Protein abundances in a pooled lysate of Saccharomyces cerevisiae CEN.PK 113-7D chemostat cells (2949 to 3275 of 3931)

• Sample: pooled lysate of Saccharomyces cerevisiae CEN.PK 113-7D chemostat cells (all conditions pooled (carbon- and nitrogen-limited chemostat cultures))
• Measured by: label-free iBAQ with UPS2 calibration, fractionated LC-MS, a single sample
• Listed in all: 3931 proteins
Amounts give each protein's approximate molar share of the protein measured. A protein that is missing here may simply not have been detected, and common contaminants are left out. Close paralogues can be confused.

| Gene | Name | Amount (ppm) |
| --- | --- | --- |
| CDC23 | Anaphase-promoting complex subunit CDC23 | 2.3 |
| RRG9 | Required for respiratory growth protein 9, mitochondrial | 2.3 |
| YDR248C | Probable gluconokinase | 2.3 |
| EMP70 | Transmembrane 9 superfamily member 1 | 2.3 |
| YGR127W | Uncharacterized protein YGR127W | 2.3 |
| TFC1 | Transcription factor tau 95 kDa subunit | 2.2 |
| PTR3 | SPS-sensor component PTR3 | 2.2 |
| CSM3 | Chromosome segregation in meiosis protein 3 | 2.2 |
| PAL1 | Protein PAL1 | 2.2 |
| SKI7 | Superkiller protein 7 | 2.2 |
| GRX3 | Monothiol glutaredoxin-3 | 2.2 |
| SSN3 | Meiotic mRNA stability protein kinase SSN3 | 2.2 |
| COQ4 | Ubiquinone biosynthesis protein COQ4, mitochondrial | 2.2 |
| BAS1 | Myb-like DNA-binding protein BAS1 | 2.2 |
| MMT2 | Mitochondrial metal transporter 2 | 2.2 |
| HAT2 | Histone acetyltransferase type B subunit 2 | 2.2 |
| PUF2 | mRNA-binding protein PUF2 | 2.2 |
| CLP1 | mRNA cleavage and polyadenylation factor CLP1 | 2.2 |
| IZH2 | ADIPOR-like receptor IZH2 | 2.2 |
| SRO7 | Lethal(2) giant larvae protein homolog SRO7 | 2.2 |
| MUD1 | U1 small nuclear ribonucleoprotein A | 2.2 |
| YGR021W | Probable transcriptional regulatory protein HAH1 | 2.2 |
| CNA1 | Serine/threonine-protein phosphatase 2B catalytic subunit A1 | 2.2 |
| ORC1 | Origin recognition complex subunit 1 | 2.2 |
| MRX1 | MIOREX complex component 1 | 2.2 |
| AST2 | Protein AST2 | 2.1 |
| GTT3 | Glutathione transferase 3 | 2.1 |
| RTT109 | Histone acetyltransferase RTT109 | 2.1 |
| UBP16 | Ubiquitin carboxyl-terminal hydrolase 16 | 2.1 |
| PEX8 | Peroxisomal biogenesis factor 8 | 2.1 |
| NSE3 | Non-structural maintenance of chromosome element 3 | 2.1 |
| ATP25 | ATPase synthesis protein 25, mitochondrial | 2.1 |
| ALG7 | UDP-N-acetylglucosamine--dolichyl-phosphate N-acetylglucosaminephosphotransferase | 2.1 |
| CYR1 | Adenylate cyclase | 2.1 |
| YPL245W | Uncharacterized protein YPL245W | 2.1 |
| SIF2 | SIR4-interacting protein SIF2 | 2.1 |
| CDC8 | Thymidylate kinase | 2.1 |
| CAT8 | Regulatory protein CAT8 | 2.1 |
| RIB1 | GTP cyclohydrolase-2 | 2.1 |
| PAN2 | PAN2-PAN3 deadenylation complex catalytic subunit PAN2 | 2.1 |
| TPO5 | Polyamine transporter TPO5 | 2.1 |
| FAD1 | Flavin adenine dinucleotide synthase | 2.1 |
| MRH4 | ATP-dependent RNA helicase MRH4, mitochondrial | 2.1 |
| MSC3 | Meiotic sister-chromatid recombination protein 3 | 2.1 |
| LTO1 | Protein LTO1 | 2.1 |
| CST6 | ATF/CREB activator 2 | 2.1 |
| PTK2 | Serine/threonine-protein kinase PTK2/STK2 | 2.1 |
| ECM25 | Protein ECM25 | 2.1 |
| PIK1 | Phosphatidylinositol 4-kinase PIK1 | 2.1 |
| ATE1 | Arginyl-tRNA--protein transferase 1 | 2.1 |
| HST1 | NAD-dependent protein deacetylase HST1 | 2.1 |
| MAL11 | General alpha-glucoside permease | 2.1 |
| PPM2 | tRNA wybutosine-synthesizing protein 4 | 2 |
| SPC19 | DASH complex subunit SPC19 | 2 |
| TGL4 | Triacylglycerol lipase 4 | 2 |
| RAV1 | Regulator of V-ATPase in vacuolar membrane protein 1 | 2 |
| TMN2 | Transmembrane 9 superfamily member 2 | 2 |
| AIM23 | Altered inheritance of mitochondria protein 23, mitochondrial | 2 |
| YSA1 | ADP-ribose pyrophosphatase | 2 |
| MSB1 | Morphogenesis-related protein MSB1 | 2 |
| RPC53 | DNA-directed RNA polymerase III subunit RPC4 | 2 |
| NPP1 | Ectonucleotide pyrophosphatase/phosphodiesterase 1 | 2 |
| PST1 | Cell wall mannoprotein PST1 | 2 |
| UTP11 | U3 small nucleolar RNA-associated protein 11 | 2 |
| YOS9 | Protein OS-9 homolog | 2 |
| PSF2 | DNA replication complex GINS protein PSF2 | 2 |
| MRM2 | rRNA methyltransferase 2, mitochondrial | 2 |
| YDR415C | Probable aminopeptidase YDR415C | 2 |
| HIR3 | Histone transcription regulator 3 | 2 |
| APM1 | AP-1 complex subunit mu-1-I | 2 |
| TCM62 | Mitochondrial chaperone TCM62 | 2 |
| REG1 | Resistance to glucose repression protein 1 | 2 |
| BIM1 | Protein BIM1 | 2 |
| MOH1 | Protein yippee-like MOH1 | 2 |
| PPE1 | Protein phosphatase methylesterase 1 | 2 |
| BDS1 | Alkyl/aryl-sulfatase BDS1 | 2 |
| SLH1 | RQC trigger complex helicase SLH1 | 2 |
| BPL1 | Biotin--protein ligase | 2 |
| XDJ1 | DnaJ protein homolog XDJ1 | 2 |
| HCS1 | DNA polymerase alpha-associated DNA helicase A | 2 |
| LAM6 | Membrane-anchored lipid-binding protein LAM6 | 2 |
| RSM26 | Small ribosomal subunit protein mS42 | 2 |
| PRP4 | U4/U6 small nuclear ribonucleoprotein PRP4 | 2 |
| GTR2 | GTP-binding protein GTR2 | 2 |
| MLP2 | Protein MLP2 | 2 |
| MDV1 | Mitochondrial division protein 1 | 2 |
| NAB6 | RNA-binding protein NAB6 | 1.9 |
| MPH1 | ATP-dependent DNA helicase MPH1 | 1.9 |
| OGG1 | N-glycosylase/DNA lyase | 1.9 |
| MGM101 | Mitochondrial genome maintenance protein MGM101 | 1.9 |
| HSL7 | Protein arginine N-methyltransferase HSL7 | 1.9 |
| STE13 | Dipeptidyl aminopeptidase A | 1.9 |
| NUS1 | Dehydrodolichyl diphosphate synthase complex subunit NUS1 | 1.9 |
| GYP6 | GTPase-activating protein GYP6 | 1.9 |
| NBA1 | Protein NBA1 | 1.9 |
| NET1 | Nucleolar protein NET1 | 1.9 |
| NRP1 | Putative RNA-binding protein involved in heterochromatin assembly | 1.9 |
| TRM7 | tRNA (cytidine(32)/guanosine(34)-2'-O)-methyltransferase | 1.9 |
| ERR2 | Enolase-related protein 2 | 1.9 |
| LEU5 | Mitochondrial carrier protein LEU5 | 1.9 |
| SPC110 | Spindle pole body component 110 | 1.9 |
| YOR111W | dTTP/UTP pyrophosphatase | 1.9 |
| RTP1 | RNA polymerase II assembly factor RTP1 | 1.9 |
| AZF1 | Transcription factor AZF1 | 1.9 |
| KCS1 | Inositol hexakisphosphate kinase 1 | 1.9 |
| CUE3 | RQC trigger complex subunit CUE3 | 1.9 |
| JIP5 | WD repeat-containing protein JIP5 | 1.9 |
| PDP3 | NuA3 HAT complex component PDP3 | 1.9 |
| CRM2 | Homeostatic regulator of DAG | 1.9 |
| PRP45 | Pre-mRNA-processing protein 45 | 1.9 |
| HSP31 | Glutathione-independent glyoxalase HSP31 | 1.9 |
| MNS1 | Endoplasmic reticulum mannosyl-oligosaccharide 1,2-alpha-mannosidase | 1.9 |
| PBP1 | PAB1-binding protein 1 | 1.9 |
| MRPL13 | Large ribosomal subunit protein mL50 | 1.9 |
| RFT1 | Man(5)GlcNAc(2)-PP-dolichol translocation protein RFT1 | 1.9 |
| RMD8 | Sporulation protein RMD8 | 1.9 |
| NHP10 | Non-histone protein 10 | 1.9 |
| SSK2 | MAP kinase kinase kinase SSK2 | 1.9 |
| PBA1 | Proteasome chaperone 1 | 1.8 |
| ZRG17 | Protein ZRG17 | 1.8 |
| TTI2 | TEL2-interacting protein 2 | 1.8 |
| ANR2 | Uncharacterized protein ANR2 | 1.8 |
| LNP1 | Endoplasmic reticulum junction formation protein lunapark | 1.8 |
| TGL5 | Triacylglycerol lipase 5 | 1.8 |
| HER1 | HMG2-induced ER-remodeling protein 1 | 1.8 |
| EAF1 | Chromatin modification-related protein EAF1 | 1.8 |
| SMC4 | Structural maintenance of chromosomes protein 4 | 1.8 |
| UPF3 | Nonsense-mediated mRNA decay protein 3 | 1.8 |
| RHO5 | GTP-binding protein RHO5 | 1.8 |
| NOP8 | 60S ribosome subunit biogenesis protein NOP8 | 1.8 |
| RSM25 | Small ribosomal subunit protein mS23 | 1.8 |
| RGP1 | Guanine nucleotide exchange factor subunit RGP1 | 1.8 |
| TRM2 | tRNA (uracil(54)-C(5))-methyltransferase | 1.8 |
| ALR1 | Magnesium transporter ALR1 | 1.8 |
| RSC4 | Chromatin structure-remodeling complex subunit RSC4 | 1.8 |
| GLE1 | mRNA export factor GLE1 | 1.8 |
| DIE2 | Dol-P-Glc:Glc(2)Man(9)GlcNAc(2)-PP-Dol alpha-1,2-glucosyltransferase | 1.8 |
| CNL1 | Biogenesis of lysosome-related organelles complex 1 subunit CNL1 | 1.8 |
| ISY1 | Pre-mRNA-splicing factor ISY1 | 1.8 |
| RAD30 | DNA polymerase eta | 1.8 |
| DOA4 | Ubiquitin carboxyl-terminal hydrolase 4 | 1.8 |
| YPK3 | Serine/threonine-protein kinase YPK3 | 1.8 |
| YDL073W | UPF0592 protein YDL073W | 1.8 |
| YMR160W | Uncharacterized protein YMR160W | 1.8 |
| RIM4 | Meiotic activator RIM4 | 1.8 |
| LEU3 | Regulatory protein LEU3 | 1.8 |
| TRS33 | Trafficking protein particle complex subunit 33 | 1.8 |
| YVH1 | Tyrosine-protein phosphatase YVH1 | 1.8 |
| LUC7 | Protein LUC7 | 1.8 |
| SPE4 | Spermine synthase SPE4 | 1.8 |
| MST28 | Multicopy suppressor of SEC21 protein 28 | 1.8 |
| OTU2 | OTU domain-containing protein 2 | 1.8 |
| RPC37 | DNA-directed RNA polymerase III subunit RPC5 | 1.7 |
| CLD1 | Cardiolipin-specific deacylase 1, mitochondrial | 1.7 |
| TDA5 | Uncharacterized oxidoreductase TDA5 | 1.7 |
| YKL075C | Uncharacterized protein YKL075C | 1.7 |
| FKH2 | Fork head protein homolog 2 | 1.7 |
| DRS2 | Phospholipid-transporting ATPase DRS2 | 1.7 |
| GCN2 | eIF-2-alpha kinase GCN2 | 1.7 |
| NBP1 | NAP1-binding protein | 1.7 |
| DSE4 | Glucan endo-1,3-beta-D-glucosidase 1 | 1.7 |
| LAS1 | Protein LAS1 | 1.7 |
| CTT1 | Catalase T | 1.7 |
| BAP2 | Leu/Val/Ile amino-acid permease | 1.7 |
| HSL1 | Probable serine/threonine-protein kinase HSL1 | 1.7 |
| INO4 | Protein INO4 | 1.7 |
| ECI1 | 3,2-trans-enoyl-CoA isomerase | 1.7 |
| TAP42 | Type 2A phosphatase-associated protein 42 | 1.7 |
| FUR4 | Uracil permease | 1.7 |
| RLF2 | Chromatin assembly factor 1 subunit A | 1.7 |
| YIA6 | Mitochondrial nicotinamide adenine dinucleotide transporter 1 | 1.7 |
| YLL032C | KH domain-containing protein YLL032C | 1.7 |
| SPT8 | SAGA complex subunit SPT8 | 1.7 |
| HOS2 | Probable histone deacetylase HOS2 | 1.7 |
| POM152 | Nucleoporin POM152 | 1.7 |
| HSP30 | 30 kDa heat shock protein | 1.7 |
| CDC36 | General negative regulator of transcription subunit 2 | 1.7 |
| MSM1 | Methionine--tRNA ligase, mitochondrial | 1.7 |
| INP52 | Polyphosphatidylinositol phosphatase INP52 | 1.7 |
| GEP7 | Genetic interactor of prohibitin 7, mitochondrial | 1.7 |
| SSL2 | General transcription and DNA repair factor IIH helicase/translocase subunit XPB/SSL2 | 1.7 |
| RSC1 | Chromatin structure-remodeling complex subunit RSC1 | 1.7 |
| PPS1 | Dual specificity protein phosphatase PPS1 | 1.7 |
| ECM32 | Putative ATP-dependent RNA helicase ECM32 | 1.7 |
| STE6 | Alpha-factor-transporting ATPase | 1.7 |
| LAS21 | GPI ethanolamine phosphate transferase 2 | 1.6 |
| RRP17 | Ribosomal RNA-processing protein 17 | 1.6 |
| RAD14 | DNA repair protein RAD14 | 1.6 |
| SQS1 | Protein SQS1 | 1.6 |
| HIR2 | Protein HIR2 | 1.6 |
| TAF2 | Transcription initiation factor TFIID subunit 2 | 1.6 |
| RFX1 | RFX-like DNA-binding protein RFX1 | 1.6 |
| OAF1 | Oleate-activated transcription factor 1 | 1.6 |
| VMS1 | tRNA endonuclease VMS1 | 1.6 |
| SAN1 | Protein SAN1 | 1.6 |
| FOL3 | Dihydrofolate synthetase | 1.6 |
| YNL011C | Uncharacterized protein YNL011C | 1.6 |
| UAF30 | Upstream activation factor subunit UAF30 | 1.6 |
| SMM1 | tRNA-dihydrouridine(20) synthase [NAD(P)+] | 1.6 |
| MNN4 | Mannosyltransferase regulator 4 | 1.6 |
| HSF1 | Heat shock transcription factor | 1.6 |
| YPR071W | Uncharacterized membrane protein YPR071W | 1.6 |
| GYP8 | GTPase-activating protein GYP8 | 1.6 |
| SGF29 | SAGA complex subunit SGF29 | 1.6 |
| KCC4 | Probable serine/threonine-protein kinase KCC4 | 1.6 |
| PUP3 | Proteasome subunit beta type-3 | 1.6 |
| BUD3 | Bud site selection protein 3 | 1.6 |
| IES1 | Ino eighty subunit 1 | 1.6 |
| YAP3 | AP-1-like transcription factor YAP3 | 1.6 |
| SKG3 | Protein SKG3 | 1.6 |
| MTG1 | Mitochondrial GTPase 1 | 1.6 |
| MRPL9 | Large ribosomal subunit protein uL3m | 1.6 |
| ATG21 | Autophagy-related protein 21 | 1.6 |
| OCA4 | Protein OCA4 | 1.6 |
| ALG6 | Dolichyl pyrophosphate Man9GlcNAc2 alpha-1,3-glucosyltransferase | 1.6 |
| AEP3 | ATPase expression protein 3 | 1.6 |
| DAL81 | Transcriptional activator protein DAL81 | 1.5 |
| SLK19 | Kinetochore protein SLK19 | 1.5 |
| NTH2 | Probable trehalase | 1.5 |
| SWT1 | Transcriptional protein SWT1 | 1.5 |
| YBR242W | 5'-deoxynucleotidase YBR242W | 1.5 |
| POP1 | Ribonucleases P/MRP protein subunit POP1 | 1.5 |
| TRS120 | Trafficking protein particle complex II-specific subunit 120 | 1.5 |
| TSC11 | Target of rapamycin complex 2 subunit TSC11 | 1.5 |
| LSB6 | Phosphatidylinositol 4-kinase LSB6 | 1.5 |
| ROT2 | Glucosidase 2 subunit alpha | 1.5 |
| CUS1 | Cold sensitive U2 snRNA suppressor 1 | 1.5 |
| PCL6 | PHO85 cyclin-6 | 1.5 |
| SMC2 | Structural maintenance of chromosomes protein 2 | 1.5 |
| BUB3 | Spindle assembly checkpoint protein BUB3 | 1.5 |
| LSM1 | LSM1-LSM7 complex subunit LSM1 | 1.5 |
| PKH3 | Serine/threonine-protein kinase PKH3 | 1.5 |
| PUT3 | Proline utilization trans-activator | 1.5 |
| SEF1 | Putative transcription factor SEF1 | 1.5 |
| GDS1 | Protein GDS1 | 1.5 |
| IBA57 | Iron-sulfur cluster assembly factor IBA57, mitochondrial | 1.5 |
| GWT1 | GPI-anchored wall transfer protein 1 | 1.5 |
| PMT6 | Dolichyl-phosphate-mannose--protein mannosyltransferase 6 | 1.5 |
| GIP4 | GLC7-interacting protein 4 | 1.5 |
| GCR1 | Glycolytic genes transcriptional activator GCR1 | 1.5 |
| ASI1 | ERAD-associated E3 ubiquitin-protein ligase ASI1 | 1.5 |
| UGA3 | Transcriptional activator protein UGA3 | 1.5 |
| IRA1 | Inhibitory regulator protein IRA1 | 1.5 |
| STE18 | Guanine nucleotide-binding protein subunit gamma | 1.5 |
| YNR065C | Uncharacterized membrane glycoprotein YNR065C | 1.5 |
| RGA1 | Rho-type GTPase-activating protein 1 | 1.5 |
| CCE1 | Cruciform cutting endonuclease 1, mitochondrial | 1.5 |
| SNU23 | 23 kDa U4/U6.U5 small nuclear ribonucleoprotein component | 1.5 |
| CDC45 | Cell division control protein 45 | 1.5 |
| OTU1 | Ubiquitin thioesterase OTU1 | 1.4 |
| YNR040W | Uncharacterized protein YNR040W | 1.4 |
| MIC19 | MICOS complex subunit MIC19 | 1.4 |
| COX10 | Protoheme IX farnesyltransferase, mitochondrial | 1.4 |
| UPS2 | Protein UPS2, mitochondrial | 1.4 |
| SRB5 | Mediator of RNA polymerase II transcription subunit 18 | 1.4 |
| MUD2 | Splicing factor MUD2 | 1.4 |
| LRG1 | Rho-GTPase-activating protein LRG1 | 1.4 |
| RGT1 | Glucose transport transcription regulator RGT1 | 1.4 |
| ROM2 | RHO1 GDP-GTP exchange protein 2 | 1.4 |
| YAP1801 | Clathrin coat assembly protein AP180A | 1.4 |
| SIR3 | Regulatory protein SIR3 | 1.4 |
| CAC2 | Chromatin assembly factor 1 subunit B | 1.4 |
| SCJ1 | DnaJ-related protein SCJ1 | 1.4 |
| RMD5 | E3 ubiquitin-protein ligase RMD5 | 1.4 |
| SAS5 | Something about silencing protein 5 | 1.4 |
| YJR098C | Uncharacterized protein YJR098C | 1.4 |
| PTC6 | [Pyruvate dehydrogenase [acetyl-transferring]]-phosphatase 2, mitochondrial | 1.4 |
| PFK26 | 6-phosphofructo-2-kinase 1 | 1.4 |
| FMP27 | Protein FMP27, mitochondrial | 1.4 |
| GPN2 | GPN-loop GTPase 2 | 1.4 |
| YIL055C | Uncharacterized protein YIL055C | 1.4 |
| PEX6 | Peroxisomal ATPase PEX6 | 1.4 |
| YBR137W | UPF0303 protein YBR137W | 1.4 |
| PSK1 | Serine/threonine-protein kinase PSK1 | 1.4 |
| FMP10 | Uncharacterized mitochondrial membrane protein FMP10 | 1.4 |
| BEM3 | GTPase-activating protein BEM3 | 1.4 |
| RNH202 | Ribonuclease H2 subunit B | 1.4 |
| SKT5 | Chitin synthase regulator SKT5 | 1.4 |
| RIB2 | Bifunctional protein RIB2 | 1.4 |
| FMS1 | Polyamine oxidase FMS1 | 1.4 |
| MNE1 | Protein MNE1 | 1.4 |
| NGK1 | N-acetylglucosamine kinase | 1.4 |
| UTR1 | NAD(+) kinase | 1.4 |
| SPP382 | Pre-mRNA-splicing factor SPP382 | 1.4 |
| TMN3 | Transmembrane 9 superfamily member 3 | 1.4 |
| FMP30 | N-acyl-phosphatidylethanolamine-hydrolyzing phospholipase D, mitochondrial | 1.4 |
| RAD26 | DNA repair and recombination protein RAD26 | 1.4 |
| CTI6 | Histone deacetylase complex subunit CTI6 | 1.4 |
| IMP2' | Sugar utilization regulatory protein IMP2 | 1.4 |
| MNT3 | Alpha-1,3-mannosyltransferase MNT3 | 1.4 |
| YMR265C | Uncharacterized protein YMR265C | 1.4 |
| SRS2 | ATP-dependent DNA helicase SRS2 | 1.4 |
| SPP1 | COMPASS component SPP1 | 1.3 |
| TCO89 | Target of rapamycin complex 1 subunit TCO89 | 1.3 |
| BUD7 | Bud site selection protein 7 | 1.3 |
| DCK1 | DOCK-like protein 1 | 1.3 |
| PRP22 | Pre-mRNA-splicing factor ATP-dependent RNA helicase PRP22 | 1.3 |
| STR3 | Cystathionine beta-lyase | 1.3 |
| CDC4 | Cell division control protein 4 | 1.3 |
| MMS1 | E3 ubiquitin-protein ligase linker protein MMS1 | 1.3 |
| UBP7 | Ubiquitin carboxyl-terminal hydrolase 7 | 1.3 |
| ROY1 | Non-SCF-type F-box protein ROY1 | 1.3 |
| MSH3 | DNA mismatch repair protein MSH3 | 1.3 |
| SKY1 | Serine/threonine-protein kinase SKY1 | 1.3 |
| COX4 | Cytochrome c oxidase subunit 4, mitochondrial | 1.3 |
| VPS34 | Phosphatidylinositol 3-kinase VPS34 | 1.3 |
| YKR078W | Uncharacterized protein YKR078W | 1.3 |
| ATG38 | PtdIns3K complex I subunit atg38 | 1.3 |
| MMS2 | Ubiquitin-conjugating enzyme variant MMS2 | 1.3 |
| AVO1 | Target of rapamycin complex 2 subunit AVO1 | 1.3 |
| PBN1 | Protein PBN1 | 1.3 |
| SBE22 | Protein SBE22 | 1.3 |
| MSS4 | Phosphatidylinositol 4-phosphate 5-kinase MSS4 | 1.3 |
| FLX1 | Mitochondrial FAD carrier protein FLX1 | 1.3 |
| ATG10 | Ubiquitin-like-conjugating enzyme ATG10 | 1.3 |
| VID30 | GID complex subunit 1 | 1.3 |
| SNF5 | SWI/SNF chromatin-remodeling complex subunit SNF5 | 1.3 |
| STP2 | Transcription factor STP2 | 1.3 |
| RRP7 | Ribosomal RNA-processing protein 7 | 1.3 |
| PIN3 | [PSI+] inducibility protein 3 | 1.3 |
| MNR2 | Manganese resistance protein MNR2 | 1.3 |
| NTA1 | Protein N-terminal amidase | 1.3 |
| SEA4 | SEH-associated protein 4 | 1.3 |
| RXT3 | Transcriptional regulatory protein RXT3 | 1.3 |
| BPH1 | Beige protein homolog 1 | 1.3 |
| PRP40 | Pre-mRNA-processing protein PRP40 | 1.3 |
| CAT5 | 5-demethoxyubiquinone hydroxylase, mitochondrial | 1.2 |